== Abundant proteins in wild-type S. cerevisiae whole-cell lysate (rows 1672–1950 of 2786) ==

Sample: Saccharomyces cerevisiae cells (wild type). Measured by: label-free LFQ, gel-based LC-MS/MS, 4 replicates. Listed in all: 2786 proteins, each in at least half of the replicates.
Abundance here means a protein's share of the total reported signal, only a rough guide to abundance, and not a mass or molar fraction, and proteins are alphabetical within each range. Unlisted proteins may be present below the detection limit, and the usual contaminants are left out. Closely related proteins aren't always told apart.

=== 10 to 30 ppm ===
gene name	name
ADH2	Alcohol dehydrogenase 2
AFG1	Protein AFG1
AIM41	Altered inheritance of mitochondria protein 41, mitochondrial
ALE1	Lysophospholipid acyltransferase
ALG1	Chitobiosyldiphosphodolichol beta-mannosyltransferase
ALG5	Dolichyl-phosphate beta-glucosyltransferase
ANT1	Peroxisomal adenine nucleotide transporter 1
APD1	Actin patches distal protein 1
ARE2	Sterol O-acyltransferase 2
ARG5,6	Protein ARG5,6, mitochondrial
ATP14	ATP synthase subunit H, mitochondrial
BET3	Trafficking protein particle complex subunit BET3
BET4	Geranylgeranyl transferase type-2 subunit alpha
BIM1	Protein BIM1
BNA1	3-hydroxyanthranilate 3,4-dioxygenase
BUD27	Bud site selection protein 27
BUD32	EKC/KEOPS complex subunit BUD32
BUD6	Bud site selection protein 6
BZZ1	Protein BZZ1
CBP6	Cytochrome B pre-mRNA-processing protein 6
CEM1	3-oxoacyl-[acyl-carrier-protein] synthase homolog
CGR1	rRNA-processing protein CGR1
CMC2	COX assembly mitochondrial protein 2
CMS1	Protein CMS1
CNB1	Calcineurin subunit B
COA1	Cytochrome c oxidase assembly factor 1
COG1	Conserved oligomeric Golgi complex subunit 1
COX20	Cytochrome c oxidase assembly protein COX20, mitochondrial
COX4	Cytochrome c oxidase subunit 4, mitochondrial
COX9	Cytochrome c oxidase subunit 9, mitochondrial
CPR7	Peptidyl-prolyl cis-trans isomerase CYP7
CSL4	Exosome complex component CSL4
CST26	2-acyl-1-lysophosphatidylinositol acyltransferase
CTK1	CTD kinase subunit alpha
CUE1	Coupling of ubiquitin conjugation to ER degradation protein 1
CUE5	Ubiquitin-binding protein CUE5
CWH43	Protein CWH43
CYB5	Cytochrome b5
DAP1	Damage response protein 1
DBP8	ATP-dependent RNA helicase DBP8
DCS2	Inactive diphosphatase DCS2
DET1	Broad-range acid phosphatase DET1
DID4	DOA4-independent degradation protein 4
DLD1	D-lactate dehydrogenase [cytochrome] 1, mitochondrial
DNF1	Phospholipid-transporting ATPase DNF1
DOT6	Transcriptional regulatory protein DOT6
DPH1	2-(3-amino-3-carboxypropyl)histidine synthase subunit 1
DRS2	Phospholipid-transporting ATPase DRS2
DSD1	D-serine dehydratase
DSL1	Protein transport protein DSL1
ECM15	UPF0045 protein ECM15
ECM32	Putative ATP-dependent RNA helicase ECM32
EMC3	ER membrane protein complex subunit 3
EST1	Telomere elongation protein EST1
FAP7	Adenylate kinase isoenzyme 6 homolog FAP7
FET5	Iron transport multicopper oxidase FET5
FMS1	Polyamine oxidase FMS1
FOL3	Dihydrofolate synthetase
FPR2	Peptidyl-prolyl cis-trans isomerase FPR2
GAS3	Probable 1,3-beta-glucanosyltransferase GAS3
GAS5	1,3-beta-glucanosyltransferase GAS5
GCD10	tRNA (adenine(58)-N(1))-methyltransferase non-catalytic subunit TRM6
GCD14	tRNA (adenine(58)-N(1))-methyltransferase catalytic subunit TRM61
GCD7	Translation initiation factor eIF2B subunit beta
GDE1	Glycerophosphocholine phosphodiesterase GDE1
GIM4	Prefoldin subunit 2
GLC3	1,4-alpha-glucan-branching enzyme
GOS1	Golgi SNAP receptor complex member 1
GPM3	Phosphoglycerate mutase 3
GRH1	GRASP65 homolog protein 1
GRX5	Monothiol glutaredoxin-5, mitochondrial
GTB1	Glucosidase 2 subunit beta
HAT2	Histone acetyltransferase type B subunit 2
HCS1	DNA polymerase alpha-associated DNA helicase A
HEM4	Uroporphyrinogen-III synthase
HIS2	Histidinol-phosphatase
HLJ1	Protein HLJ1
HPM1	Histidine protein methyltransferase 1
HPR1	THO complex subunit HPR1
HRK1	Serine/threonine-protein kinase HRK1
HSE1	Class E vacuolar protein-sorting machinery protein HSE1
HSU1	Homocysteine/cysteine synthase
ICP55	Intermediate cleaving peptidase 55
IES1	Ino eighty subunit 1
IGO1	mRNA stability protein IGO1
IKI1	Elongator complex protein 5
IML2	Inclusion body clearance protein IML2
IPI1	Pre-rRNA-processing protein IPI1
IRR1	Cohesin subunit SCC3
ISC1	Inositol phosphosphingolipids phospholipase C
ISW2	ISWI chromatin-remodeling complex ATPase ISW2
ITC1	Imitation switch two complex protein 1
KAE1	tRNA N6-adenosine threonylcarbamoyltransferase
KAP114	Importin subunit beta-5
KAP120	Importin beta-like protein KAP120
KEL3	Kelch repeat-containing protein 3
KIN1	Serine/threonine protein kinase KIN1
KRE6	Beta-glucan synthesis-associated protein KRE6
LAG1	Ceramide synthase LAG1
LCB4	Sphingoid long chain base kinase 4
LEM3	Phospholipid-transporting ATPase accessory subunit LEM3
LRP1	Exosome complex protein LRP1
LSB5	LAS seventeen-binding protein 5
LSM12	Protein LSM12
LSM2	LSM complex subunit LSM2
MAD1	Spindle assembly checkpoint component MAD1
MAK16	Protein MAK16
MAM33	Mitochondrial acidic protein MAM33
MCT1	Malonyl CoA-acyl carrier protein transacylase, mitochondrial
MCX1	ATP-dependent clpX-like chaperone, mitochondrial
MDE1	Methylthioribulose-1-phosphate dehydratase
MDH2	Malate dehydrogenase, cytoplasmic
MET13	Methylenetetrahydrofolate reductase 2
MET3	Sulfate adenylyltransferase
MGR1	Mitochondrial inner membrane i-AAA protease supercomplex subunit MGR1
MIC19	MICOS complex subunit MIC19
MLC2	Myosin light chain 2
MNS1	Endoplasmic reticulum mannosyl-oligosaccharide 1,2-alpha-mannosidase
MOT1	TATA-binding protein-associated factor MOT1
MRP20	Large ribosomal subunit protein uL23m
MRP4	Small ribosomal subunit protein uS2m
MRPL13	Large ribosomal subunit protein mL50
MRPL15	Large ribosomal subunit protein mL57
MRPL17	Large ribosomal subunit protein mL46
MRPL36	Large ribosomal subunit protein bL31m
MRPL49	Large ribosomal subunit protein bL21m
MRPL7	Large ribosomal subunit protein uL5m
MRPS17	Small ribosomal subunit protein uS17m
MRPS35	Small ribosomal subunit protein mS45
MRPS9	Small ribosomal subunit protein uS9m
MSH6	DNA mismatch repair protein MSH6
MYO4	Myosin-4
NAM2	Leucine--tRNA ligase, mitochondrial
NAM9	Small ribosomal subunit protein uS4m
NAS2	Probable 26S proteasome regulatory subunit p27
NNR2	ATP-dependent (S)-NAD(P)H-hydrate dehydratase
NOP6	Nucleolar protein 6
NTE1	Lysophospholipase NTE1
NUP100	Nucleoporin NUP100/NSP100
NUP116	Nucleoporin NUP116/NSP116
NUP84	Nucleoporin NUP84
NYV1	Vacuolar v-SNARE NYV1
OST1	Dolichyl-diphosphooligosaccharide--protein glycosyltransferase subunit 1
OST3	Dolichyl-diphosphooligosaccharide--protein glycosyltransferase subunit 3
OST5	Dolichyl-diphosphooligosaccharide--protein glycosyltransferase subunit OST5
PAC10	Prefoldin subunit 3
PAN2	PAN2-PAN3 deadenylation complex catalytic subunit PAN2
PAN3	PAN2-PAN3 deadenylation complex subunit PAN3
PBA1	Proteasome chaperone 1
PCC1	EKC/KEOPS complex subunit PCC1
PCF11	Protein PCF11
PEP3	Vacuolar membrane protein PEP3
PET123	Small ribosomal subunit protein mS26
PEX19	Peroxisomal membrane protein import receptor PEX19
PEX30	Peroxisomal membrane protein PEX30
PFD1	Prefoldin subunit 1
PIN3	[PSI+] inducibility protein 3
PMT4	Dolichyl-phosphate-mannose--protein mannosyltransferase 4
POL1	DNA polymerase alpha catalytic subunit A
POL12	DNA polymerase alpha subunit B
POM34	Nucleoporin POM34
POS5	NADH kinase POS5, mitochondrial
PPA2	Inorganic pyrophosphatase, mitochondrial
PSD1	Phosphatidylserine decarboxylase proenzyme 1, mitochondrial
PSK1	Serine/threonine-protein kinase PSK1
QCR6	Cytochrome b-c1 complex subunit 6, mitochondrial
RAM2	Protein farnesyltransferase/geranylgeranyltransferase type-1 subunit alpha
RCN2	Regulator of calcineurin 2
RDL2	Thiosulfate sulfurtransferase RDL2, mitochondrial
REG1	Resistance to glucose repression protein 1
REP2	Partitioning protein REP2
RIB1	GTP cyclohydrolase-2
RIP1	Cytochrome b-c1 complex subunit Rieske, mitochondrial
RKR1	E3 ubiquitin-protein ligase listerin
RLF2	Chromatin assembly factor 1 subunit A
RMD9	RNA-binding protein RMD9, mitochondrial
RNH70	RNA exonuclease 1
RPC19	DNA-directed RNA polymerases I and III subunit RPAC2
RPC37	DNA-directed RNA polymerase III subunit RPC5
RPN13	26S proteasome regulatory subunit RPN13
RQC1	Ribosome quality control complex subunit 1
RRP15	Ribosomal RNA-processing protein 15
RRP8	25S rRNA (adenine(645)-N(1))-methyltransferase
RSM26	Small ribosomal subunit protein mS42
RTS1	Serine/threonine-protein phosphatase 2A 56 kDa regulatory subunit delta isoform
RTT103	Regulator of Ty1 transposition protein 103
RUD3	GRIP domain-containing protein RUD3
RUP1	UBA domain-containing protein RUP1
SAP185	SIT4-associating protein SAP185
SCW4	Probable family 17 glucosidase SCW4
SDH2	Succinate dehydrogenase [ubiquinone] iron-sulfur subunit, mitochondrial
SEC12	Guanine nucleotide-exchange factor SEC12
SEC15	Exocyst complex component SEC15
SEC2	Rab guanine nucleotide exchange factor SEC2
SEC3	Exocyst complex component SEC3
SED4	Putative guanine nucleotide-exchange factor SED4
SEN1	Helicase SEN1
SET5	Histone-lysine N-methyltransferase SET5
SGN1	RNA-binding protein SGN1
SGT1	Protein SGT1
SIL1	Nucleotide exchange factor SIL1
SIM1	Probable secreted beta-glucosidase SIM1
SIT4	Serine/threonine-protein phosphatase PP1-1
SMY1	Kinesin-related protein SMY1
SNQ2	Protein SNQ2
SNU56	56 kDa U1 small nuclear ribonucleoprotein component
SOF1	Protein SOF1
SOL4	6-phosphogluconolactonase 4
SPC2	Signal peptidase complex subunit 2
SPC3	Signal peptidase complex subunit 3
SPE4	Spermine synthase SPE4
SPT7	SAGA complex subunit SPT7
SRB6	Mediator of RNA polymerase II transcription subunit 22
SRP40	Suppressor protein SRP40
SSM4	ERAD-associated E3 ubiquitin-protein ligase DOA10
SSQ1	Iron-sulfur cluster biogenesis chaperone, mitochondrial
STB3	Protein STB3
STU2	Protein STU2
SUM1	Suppressor of mar1-1 protein
SWI3	SWI/SNF complex subunit SWI3
SYH1	SMY2 homolog 2
SYO1	Synchronized import protein 1
TAF2	Transcription initiation factor TFIID subunit 2
TAO3	Cell morphogenesis protein PAG1
TAT1	Valine/tyrosine/tryptophan amino-acid permease 1
TBF1	Protein TBF1
TGL1	Sterol esterase TGL1
TIM13	Mitochondrial import inner membrane translocase subunit TIM13
TLG1	t-SNARE affecting a late Golgi compartment protein 1
TOH1	Probable circularly permuted 1,3-beta-glucanase YJL171C
TSR3	18S rRNA aminocarboxypropyltransferase
TSR4	20S rRNA accumulation protein 4
TVP18	Golgi apparatus membrane protein TVP18
TVP23	Golgi apparatus membrane protein TVP23
UBP14	Ubiquitin carboxyl-terminal hydrolase 14
UBX7	UBX domain-containing protein 7
UFD1	Ubiquitin fusion degradation protein 1
UGA2	Succinate-semialdehyde dehydrogenase [NADP(+)]
UNG1	Uracil-DNA glycosylase
URH1	Uridine nucleosidase
UTH1	Probable secreted beta-glucosidase UTH1
UTP11	U3 small nucleolar RNA-associated protein 11
UTR1	NAD(+) kinase
UTR2	Congo red hypersensitive protein 2
VAC14	Vacuole morphology and inheritance protein 14
VBA4	Vacuolar basic amino acid transporter 4
VMS1	tRNA endonuclease VMS1
VPH2	Vacuolar ATPase assembly integral membrane protein VPH2
VPS17	Vacuolar protein sorting-associated protein 17
VPS29	Vacuolar protein sorting-associated protein 29
VPS35	Vacuolar protein sorting-associated protein 35
VRP1	Verprolin
WHI3	Protein WHI3
WTM2	Transcriptional modulator WTM2
XKS1	Xylulose kinase
XPT1	Xanthine phosphoribosyltransferase 1
YBP1	YAP1-binding protein 1
YCK2	Casein kinase I homolog 2
YCK3	Casein kinase I homolog 3
YCR016W	Uncharacterized protein YCR016W
YCR051W	Ankyrin repeat-containing protein YCR051W
YDR391C	Uncharacterized protein YDR391C
YEH2	Sterol esterase 2
YER010C	4-hydroxy-4-methyl-2-oxoglutarate aldolase
YGL140C	Uncharacterized membrane protein YGL140C
YGL185C	Putative 2-hydroxyacid dehydrogenase YGL185C
YGR117C	Uncharacterized protein YGR117C
YKL069W	Free methionine-R-sulfoxide reductase
YMC1	Mitochondrial glycine transporter YMC1
YML082W	Putative cystathionine gamma-synthase YML082W
YML131W	Uncharacterized membrane protein YML131W
YMR090W	UPF0659 protein YMR090W
YMR196W	Uncharacterized protein YMR196W
YNL015W	PBI2 SGDID:S000004960, Chr XIV from 605384-605611, Genome Release 64-2-1, Verified ORF, Cytosolic inhibitor of vacuolar proteinase B (PRB1)
YOR131C	Uncharacterized hydrolase YOR131C
YPR114W	Uncharacterized TLC domain-containing protein YPR114W
YPT32	GTP-binding protein YPT32/YPT11
YPT6	GTP-binding protein YPT6
YRB30	Ran-specific GTPase-activating protein 30